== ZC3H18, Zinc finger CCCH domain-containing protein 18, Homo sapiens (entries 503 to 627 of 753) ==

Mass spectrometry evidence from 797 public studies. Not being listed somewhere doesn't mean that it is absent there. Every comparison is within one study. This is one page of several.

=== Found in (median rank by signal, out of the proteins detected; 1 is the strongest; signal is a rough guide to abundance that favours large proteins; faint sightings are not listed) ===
* liver metastasis; #4700 of 7000 (1 study)
* patient-derived tumoroids; #4600 of 6600 (1 study)
* mammary xenograft tumor (Homo sapiens with Mus musculus); #5500 of 8100 (1 study)
* NCI-H660 cells; #6200 of 9500 (1 study)

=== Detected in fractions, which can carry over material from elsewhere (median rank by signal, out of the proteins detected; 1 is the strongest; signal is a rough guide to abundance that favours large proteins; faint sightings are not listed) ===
* Huh7 cells, nucleus; #190 of 4200 (1 study)
* KU812 cells, RNA-binding proteome; #170 of 1400 (1 study)
* H1299 cells, nuclear inclusions; #430 of 3300 (1 study)
* HAP1 cells, nucleus; #380 of 2400 (1 study)
* REH cells, nucleus; #330 of 1400 (1 study)
* KBM-7 cells, chromatin; #580 of 3200 (1 study)
* pancreatic cancer cell lines, culture medium; #660 of 4100 (1 study)
* fibroblasts, nucleus (Homo sapiens with Murine respirovirus); #840 of 6600 (1 study)
* HL-60 cells, nucleus; #380 of 1300 (1 study)
* HEK293 cells, Sarkosyl-soluble fraction; #640 of 3300 (1 study)
* fibroblasts, nucleus; #900 of 6600 (1 study)
* U2OS cells, nucleus; #610 of 3100 (1 study)
* hippocampus, lysis buffer extract; #750 of 4300 (1 study)
* U2OS cells, microtubule-enriched residue; #620 of 2800 (1 study)
* K562 cells, NP-40-soluble fraction; #910 of 5400 (1 study)
* Huh7 cells, cytoplasm; #940 of 5700 (1 study)
* lung cancer cell lines, culture medium; #800 of 4100 (1 study)
* colorectal cancer cell lines, culture medium; #840 of 4100 (1 study)
* HEK293 cells, exported nanoparticle-condensate complexes; #700 of 2500 (1 study)
* cancer-associated fibroblasts, culture medium; #940 of 4100 (1 study)
* foreskin fibroblasts, nucleus; #1000 of 4500 (1 study)
* AMO-1 cells, cell surface; #780 of 2600 (1 study)
* SU-DHL-5 cells, chromatin; #900 of 3400 (1 study)
* HEK293 cells, nucleoplasm; #920 of 3400 (1 study)
* RPMI 8226 cells, cell surface; #970 of 3400 (1 study)
* HEK293F cells, nucleus; #1400 of 5100 (1 study)
* HEK293T cells, microsomes; #1500 of 5600 (1 study)
* RPE1 cells, chromatin; #1400 of 4600 (1 study)

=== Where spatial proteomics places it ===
* nucleus; NCI-H1568 cells, NCI-H1975 cells, NCI-H2009 cells, U2OS cells, HEK293 cells, SGBS preadipocytes
* nucleus, including speckles; HCC827 cells, MCF7 cells, NCI-H322 cells, U251 cells

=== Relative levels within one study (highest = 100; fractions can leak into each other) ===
* HCC1954 cells 100, HCC1937 cells 85, HCC70 cells 81, MCF7 cells 78, down to SK-BR-3 cells 53
* SUM149PT cells 100, MCF7 cells 76, BT-20 cells 73, HCC38 cells 72, down to MDA-MB-157 cells 50
* embryoid bodies 100, induced pluripotent stem cells 70, foreskin fibroblasts 48
* RS4;11 cells 100, NB4 cells 99, PL-21 cells 94, ML-2 cells 92, down to HL-60 cells 36
* KYSE-270 cells 100, SU.86.86 cells 84, TT cells 73, COR-L24 cells 38
* Huh7 cells 100, HuH-1 cells 83, PH5CH hepatocytes 72, HepG2 cells 71, down to PLC/PRF/5 cells 37
* K562 cells 100, NCI-H2030 cells 77, BLM cells 73, SK-MEL-2 cells 73, down to SK-MEL-147 cells 44
* SW1990 cells 100, MIA PaCa-2 cells 94, Panc 10.05 cells 89, AsPC-1 cells 60, down to HPAC cells 44
* PH5CM-LTb1 cells 100, Huh7 cells 93, PH5CH-LTm cells 85, HuH-1 cells 78, down to PLC/PRF/5 cells 34
* A2780 cells 100, IGROV1 cells 90, ES-2 cells 86, SK-OV-3 cells 86, down to NIH:OVCAR-3 cells 44
* fractions of neural stem cells: nucleus 100, whole 31, cytosol 31
* K562 cells 100, MOLM-16 cells 59, NOMO-1 cells 39

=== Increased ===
* thalidomide-degrader-resistant vs parental [human A1847 ovarian cancer cells]: 1.6× (n=4)
* RTCB knockout vs non-targeting control, both pre-treated with interferon alpha [human A549 lung adenocarcinoma cells pre-treated with interferon alpha]: quantified only in RTCB KO (n=4)
* PRDX6 knockdown vs control siRNA [human A549 lung carcinoma cells]: 1.8× (n=3)
* 3D culture vs 2D adherent culture, control shGFP cells [human A673 Ewing sarcoma cells]: 1.6× (n=3)
* development group (neonates and infants) vs children and adults [brain microvessels isolated from post-mortem human cortex]: 2.2× (n=10)
* day 25 vs day 0 of differentiation [human cerebral organoids derived from stem cells]: 1.4× (n=4)
* embryoid bodies vs iPSCs [embryoid bodies differentiated from human hi12 iPSCs vs human hi12 induced pluripotent stem cells]: 1.4× (n=3)
* neoplastic parenchyma vs histologically healthy acinar parenchyma [microdissected parenchymal regions of pancreas from pancreatic ductal adenocarcinoma patients]: 1.9× (n=9)
* HCMV infection (72 h) vs mock, in wild-type cells [human HFF-1 foreskin fibroblasts]: 1.6× (n=4)
* 50 µM mitragynine (24 h) vs DMSO vehicle [human HT-29 colorectal adenocarcinoma cells]: 1.8× (n=5)
* poliovirus (4 h) vs mock [polysomes isolated from human Huh7 cells]: 3.6× (n=3)
* iPSC 201B7 vs parental dermal fibroblasts [human induced pluripotent stem cells 201B7 vs human dermal fibroblasts HDF1388 in culture]: 2.7× (n=3)
* day 7 of differentiation vs day 0 iPSCs [human Ff-I01 iPSCs differentiated into hepatocyte-like cells in 2D culture]: 1.6× (n=3)
* day 9 of differentiation vs day 0 iPSCs [human Ff-I01 iPSCs differentiated into hepatocyte-like cells in 2D culture]: 1.3× (n=3)
* chronic BRAF-inhibitor resistant vs parental, both DMSO-treated [human K029A melanoma cells]: 1.5× (n=3)
* hepatocellular carcinoma tumor vs adjacent non-tumor tissue [liver tissue from patients with hepatocellular carcinoma]: 1.7× (n=124)
* doxycycline-induced expanded PABPN1 (Ala16) vs vehicle [soluble nuclear fraction of human MB135 myoblasts with inducible PABPN1 Ala16]: 1.8× (n=3)
* co-culture with neural progenitor cells vs spheroids alone [human MCF-7 breast cancer cells FACS-sorted from 3D spheroids]: 1.8× (n=4)
* 500 nM decitabine vs untreated [human SKOV3-IP1 ovarian cancer cells]: 1.6× (n=3)
* MZ1-resistant vs parental [human SUM159 breast cancer cells]: 1.8× (n=4)
* oxaliplatin vs untreated, both with scramble siRNA [human SW620 colorectal cancer cells]: 7× (n=3)

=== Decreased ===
* EBV infection (4 days) vs uninfected [primary B cells isolated from human peripheral blood and cultured]: 1.3× (n=3)
* EBV infection (14 days) vs uninfected [primary B cells isolated from human peripheral blood and cultured]: 1.4× (n=3)
* EBV infection (28 days) vs uninfected [primary B cells isolated from human peripheral blood and cultured]: 1.5× (n=3)
* cortical organoids (IDMA medium) vs undifferentiated iPSCs [10-week cortical organoids differentiated from human induced pluripotent stem cells vs human induced pluripotent stem cells (UCLiOO017-A-1 line)]: 3.3× (n=3)
* cortical organoids (BrainPhys medium) vs undifferentiated iPSCs [10-week cortical organoids differentiated from human induced pluripotent stem cells vs human induced pluripotent stem cells (UCLiOO017-A-1 line)]: 13× (n=3)
* Barrett's esophagus vs normal esophagus [esophageal biopsies from humans]: 6× (n=5)
* ADAM12S overexpression vs ZsGreen control [human H1688 small cell lung cancer cells stably expressing ZsGreen]: 2.5× (n=3)
* 14 days on 3D PDMS scaffolds vs day 0 [CD34-positive hematopoietic stem cells from mobilized peripheral blood of healthy donors, expanded in vitro]: 1.7× (n=4)
* day 12 of hepatogenic differentiation vs day 0 undifferentiated [human induced pluripotent stem cells undergoing hepatogenic differentiation]: 2.5× (n=4)
* day 12 of HC3X differentiation vs day 0 undifferentiated [human induced pluripotent stem cells undergoing hepatogenic differentiation]: 2.8× (n=4)
* day 20 of HC3X differentiation vs day 0 undifferentiated [human induced pluripotent stem cells undergoing hepatogenic differentiation]: 2.9× (n=4)
* dengue virus 2 infection vs mock, in empty-vector control cells [human Huh7.5 hepatoma cells transduced with lentivirus]: 1.5× (n=5)
* Inflachromene (5 days) vs untreated [proliferative early-passage human IMR90 lung fibroblasts]: 1.5× (n=3)
* induced hepatocytes vs iPSCs, both control [induced hepatocytes differentiated from human iPSCs in culture vs human induced pluripotent stem cells]: 1.5× (n=5)
* day 1 vs day 0 of neuronal differentiation [H9 human embryonic stem cells differentiating into induced neurons by NGN2 induction]: 1.6× (n=2)
* day 2 vs day 0 of neuronal differentiation [H9 human embryonic stem cells differentiating into induced neurons by NGN2 induction]: 1.5× (n=2)
* day 4 vs day 0 of neuronal differentiation [H9 human embryonic stem cells differentiating into induced neurons by NGN2 induction]: 1.3× (n=2)
* day 6 vs day 0 of neuronal differentiation [H9 human embryonic stem cells differentiating into induced neurons by NGN2 induction]: 1.3× (n=2); this study has 3 more such comparisons
* ATG12 knockout vs wild type [human H9 embryonic stem cell-derived induced neurons at day 20 of differentiation]: 1.3× (n=4)
* day 7 of neuronal induction vs undifferentiated iPSCs [human iPSC-derived cells carrying doxycycline-inducible NGN2, cultured feeder-free]: 1.8× (n=3)
* day 14 of neuronal induction vs undifferentiated iPSCs [human iPSC-derived cells carrying doxycycline-inducible NGN2, cultured feeder-free]: 1.7× (n=3)
* day 60 vs day 5 of maturation, wild type [human iPSC-derived cardiomyocytes]: 2.6× (n=3)
* day 60 vs day 5 of maturation, cTnC D65A mutant [human iPSC-derived cardiomyocytes]: 23× (n=3)
* iPSC-derived endothelial cells (day 21) vs undifferentiated iPSCs [human iPSC-derived endothelial cells vs human induced pluripotent stem cells]: 9.1× (n=3)
* day 17 of differentiation vs day 0 [human induced pluripotent stem cells differentiated into keratinocytes in culture]: 1.6× (n=5)
* day 14 of neuronal differentiation vs undifferentiated iPSCs [human KOLF2.1J iPSCs differentiated into neurons in culture]: 1.6× (n=5)
* day 21 of neuronal differentiation vs undifferentiated iPSCs [human KOLF2.1J iPSCs differentiated into neurons in culture]: 1.9× (n=5)
* day 28 of neuronal differentiation vs undifferentiated iPSCs [human KOLF2.1J iPSCs differentiated into neurons in culture]: 2.2× (n=5)
* H1N1 (MOI 5, 48 h) vs mock infection [human iPSC-derived (KOLF2.1J) neurons differentiated for 21 days]: 2.2× (n=3)
* H1N1 (MOI 5, 5 days) vs mock infection [human iPSC-derived (KOLF2.1J) neurons differentiated for 21 days]: 1.8× (n=3)
* day 21 of differentiation vs day 0 iPSCs [human Ff-I01 iPSCs differentiated into hepatocyte-like cells in 2D culture]: 1.4× (n=3)
* heat shock (0 h recovery) vs mock shock [NP-40-soluble proteins of human K562 cells]: 1.6× (n=3)
* heat shock (1 h recovery) vs mock shock [NP-40-soluble proteins of human K562 cells]: 1.4× (n=3)
* heat shock (2 h recovery) vs mock shock [NP-40-soluble proteins of human K562 cells]: 1.4× (n=3)
* heat shock (3 h recovery) vs mock shock [NP-40-soluble proteins of human K562 cells]: 1.4× (n=3)
* MYLIP knockdown vs non-targeting control [lysosomes isolated by Lyso-IP from human K562 CRISPRi cells (total lysosomal extract)]: 1.3× (n=3)
* ATP6V1E1 knockdown vs non-targeting control [lysosomes isolated by Lyso-IP from human K562 CRISPRi cells (total lysosomal extract)]: 2.1× (n=3)
* imatinib-resistant ImR vs parental K562, both drug-free [human K562 chronic myeloid leukemia cells and their imatinib-resistant derivative ImR]: 1.6× (n=4)
* LNCaP prostate cancer cells vs benign RWPE-1 cells, both in MEM [human LNCaP prostate cancer cells vs human RWPE-1 benign prostate epithelial cells]: 2.2× (n=3)
* M1 macrophages vs monocytes [monocyte-derived myeloid cells from healthy human blood donors vs monocytes from healthy human blood donors]: 1.9× (n=3)
* M2 macrophages vs monocytes [monocyte-derived myeloid cells from healthy human blood donors vs monocytes from healthy human blood donors]: 2.1× (n=3)
* STARD7 shRNA knockdown vs control shRNA [human MCF7 breast cancer cells]: 1.5× (n=3)
* palbociclib (7 days) vs DMSO, in serum-containing medium [human MDA-MB-231 breast cancer cells]: 2× (n=2)
* palbociclib (7 days) vs DMSO, serum-free medium for the last 24 h [human MDA-MB-231 breast cancer cells]: 1.7× (n=3)
* CPYPP (10 µM, 24 h) vs untreated [human MDA-MB-435 cells]: quantified only in control (n=2)
* differentiation time point 10 vs time point 1 [human iPSC-derived patterned motor neurons]: 2.4× (n=2)
* PC3 prostate cancer cells vs benign RWPE-1 cells, both in MEM [human PC3 prostate cancer cells vs human RWPE-1 benign prostate epithelial cells]: 2.6× (n=3)
* day 8 vs day 0 of neuronal induction, 2D culture [human ReNcell neural stem cells differentiated into neurons]: 1.4× (n=2)
* day 18 vs day 0 of neuronal induction, 2D culture [human ReNcell neural stem cells differentiated into neurons]: 1.6× (n=2)
* day 18 vs day 0 of neuronal induction, 3D culture [human ReNcell neural stem cells differentiated into neurons]: 2× (n=2)
* palbociclib alone (enlarged) vs palbociclib plus Torin1 for 6 days [human RPE1 cells arrested in G1 with palbociclib]: 1.3× (n=3)
* 2 days after wounding vs 1 day after wounding [full-thickness skin biopsies from leg wounds of healthy older adults]: 1.9× (n=14)
* 7 days after wounding vs 1 day after wounding [full-thickness skin biopsies from leg wounds of healthy older adults]: 1.7× (n=14)
* aging vs control [human WI-38 fibroblast cells]: 2×

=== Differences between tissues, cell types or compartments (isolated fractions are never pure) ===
* nucleus vs cytosol, resting cells [Homo sapiens CD4+ T cells]: 6.7× higher (n=3)
* nucleus vs cytoplasm in mock-infected cells [Homo sapiens cultured cells]: 64× higher (n=4)
* fibroblasts vs iPSCs [Homo sapiens]: 1.4× lower (n=3)
* foreskin fibroblasts vs HS980 embryonic stem cells [Homo sapiens]: 1.7× lower (n=3)